DNM1 Dynamin-related protein DNM1, Saccharomyces cerevisiae [P54861]

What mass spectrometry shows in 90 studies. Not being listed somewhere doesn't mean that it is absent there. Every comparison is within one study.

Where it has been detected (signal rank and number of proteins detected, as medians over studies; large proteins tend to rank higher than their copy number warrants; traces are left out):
meiotic cells | #400 of 2600 (1 study)
colonies | #520 of 2500 (1 study)
cultured cells | #780 of 3000 (80 studies, middle half 570 to 980)

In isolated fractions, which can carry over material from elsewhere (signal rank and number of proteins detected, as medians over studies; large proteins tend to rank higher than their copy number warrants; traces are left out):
cultured cells, carbonate-washed membranes | #570 of 2900 (1 study)
cultured cells, ER membranes, Rtn1 immunoisolation | #510 of 2300 (1 study)
cultured cells, mitochondria | #590 of 3000 (1 study)
cultured cells, ER membranes, Elo3 immunoisolation | #590 of 2100 (1 study)
cultured cells, insoluble fraction | #770 of 3300 (1 study)
cultured cells, cytosol | #710 of 2600 (1 study)
cultured cells, 1,000 g pellet | #940 of 3900 (1 study)
cultured cells, crude membranes | #900 of 3500 (1 study)
cultured cells, chromatin | #990 of 4000 (1 study)

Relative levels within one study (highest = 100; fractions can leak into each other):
fractions of cultured cells: whole 100, carbonate-washed membranes 89, ER membranes, Rtn1 immunoisolation 76, crude membranes 52
fractions of cultured cells: 1,000 g pellet 100, cytosol 89, 3,000 g pellet 47, 78,000 g pellet 14, down to 24,000 g pellet 8

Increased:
37 °C for 30 min then recovery at 25 °C vs 25 °C, in soluble fraction of Saccharomyces cerevisiae cultures: 1.6x (n=3)
Zeocin vs untreated, in wild-type cells, in chromatin fraction of alpha-factor G1-arrested Saccharomyces cerevisiae cells: 1.4x (n=3)
glycerol-evolved clones vs parental strain, grown in the glycerol evolution medium, in diploid wine yeast Saccharomyces cerevisiae cultures grown in the glycerol evolution medium (glycerol, phenylalanine, threonine): 1.9x (n=3)
42 °C for 60 min vs 25 °C, Hsf1-depleted Msn2/4-deleted cells, in Saccharomyces cerevisiae cells: 1.7x (n=3)
37 °C for 60 min vs 25 °C, Hsf1-depleted Msn2/4-deleted cells, in Saccharomyces cerevisiae cells: 1.9x (n=3)
Hsf1 depletion with Msn2/Msn4 deletion vs wild type, at 37 °C for 60 min, in Saccharomyces cerevisiae cells: 2.6x (n=3)
ethanol vs glucose as carbon source, wild type, in Saccharomyces cerevisiae cells: 2.8x (n=4)
oleate vs glucose as carbon source, in whole cells of Saccharomyces cerevisiae strain BY4741: 1.7x (n=4)

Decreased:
46 °C for 30 min vs 25 °C, in soluble fraction of Saccharomyces cerevisiae cultures: 4.9x (n=3)
2 h recovery vs YPE growth, wild type, in Saccharomyces cerevisiae cells: 1.6x (n=3)

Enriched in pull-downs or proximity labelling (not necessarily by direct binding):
Taf2-Flag pull-down vs untagged strain, in anti-FLAG pull-downs from Saccharomyces cerevisiae cells: 2.1x (n=3)
wild-type uS5-FTP pull-down vs FTP alone, in FTP affinity purifications from Saccharomyces cerevisiae cells: quantified only in uS5 wild type (n=4)
ALFA-tagged Lcb1 lacking transmembrane helix 1 pull-down vs untagged control pull-down, in anti-ALFA pull-downs from Saccharomyces cerevisiae cells: 2.4x (n=3)
Pex3-TurboID pull-down vs control without TurboID, both with 100 µM biotin for 3 h, in streptavidin pull-downs from Saccharomyces cerevisiae cells overexpressing Pex3 under the TEF1 promoter, grown in YPAD with biotin: quantified only in Pex3-TurboID (n=3)

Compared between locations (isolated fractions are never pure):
Rtn1-isolated ER membranes vs whole cell lysate, in Saccharomyces cerevisiae cells expressing Rtn1 bait grown in SCD complete medium: 1.4x higher (n=3)

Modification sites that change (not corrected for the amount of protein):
S584 and/or S588 phosphorylation (P54861): starvation vs exponential growth, in Saccharomyces cerevisiae BY4741 cells: 2.6x higher (n=2)
S629 phosphorylation (P54861): 8 days of starvation vs exponential growth, both untreated, in Saccharomyces cerevisiae cells grown in SD medium: 4.1x lower (n=3)
S629 phosphorylation (P54861): starvation vs exponential growth, in Saccharomyces cerevisiae BY4741 cells: 2x higher (n=2)
Y131 phosphorylation (P54861): nocodazole mitotic arrest (90 min) vs early S-phase (30 min) after release from G1, in W303 Saccharomyces cerevisiae cells synchronized in G1 with alpha factor and released: 1.4x higher (n=3)